## RpL34b Large ribosomal subunit protein eL34 in Drosophila melanogaster

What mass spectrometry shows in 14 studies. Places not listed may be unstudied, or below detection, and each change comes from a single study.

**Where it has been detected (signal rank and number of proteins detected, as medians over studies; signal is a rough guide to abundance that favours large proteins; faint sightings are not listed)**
testis  rank 180 of 5700 (1 study)
S2 cells  rank 150 of 1400 (1 study)
S2 cells (Drosophila melanogaster with Cricket paralysis virus)  rank 160 of 1400 (1 study)
male accessory gland  rank 360 of 1500 (1 study)
head  rank 780 of 4600 (2 studies, 640 to 920)
S2R+ cells  rank 810 of 4200 (1 study)
female reproductive tract  rank 660 of 1700 (1 study)
whole body  rank 820 of 2500 (2 studies, 500 to 1100)

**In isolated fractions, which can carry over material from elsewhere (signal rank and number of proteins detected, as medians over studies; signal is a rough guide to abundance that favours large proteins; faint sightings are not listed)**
S2 cells, lipid droplets  rank 110 of 4100 (1 study)
Kc167 cells, nucleus  rank 110 of 3600 (1 study)

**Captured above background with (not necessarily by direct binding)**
anti-protein A pull-downs from cryo-milled Drosophila melanogaster embryos | NTAP-Ph pull-down vs mock pull-down | 4.7-fold (n=3)
NeutrAvidin pull-downs of biotinylated proteins from fat body of Drosophila melanogaster larvae 6 h after wing imaginal disc ablation | Golgi Mgat2-TurboID vs cytosolic V5-TurboID labeling | 2.2-fold (n=3)
NeutrAvidin pull-downs of biotinylated proteins from fat body of Drosophila melanogaster larvae 6 h after wing imaginal disc ablation | ER BirA*G3-ER vs cytosolic V5-TurboID labeling | 2.9-fold (n=3)
NeutrAvidin pull-downs of biotinylated proteins from fat body of Drosophila melanogaster larvae 0 h after wing imaginal disc ablation | Golgi Mgat2-TurboID vs cytosolic V5-TurboID labeling | 3.5-fold (n=3)
NeutrAvidin pull-downs of biotinylated proteins from fat body of Drosophila melanogaster larvae 0 h after wing imaginal disc ablation | ER BirA*G3-ER vs cytosolic V5-TurboID labeling | 5.8-fold (n=3)
anti-HA pull-downs from Drosophila melanogaster | Panx-HA pull-down vs untagged control | 3-fold (n=2)
anti-HA pull-downs from Drosophila melanogaster | Nxf2-HA pull-down vs untagged control | 3.2-fold (n=2)
anti-HA pull-downs from wing imaginal discs of third-instar Drosophila melanogaster larvae | SmD3::HA pull-down vs no-tag control | 6.1-fold (n=4)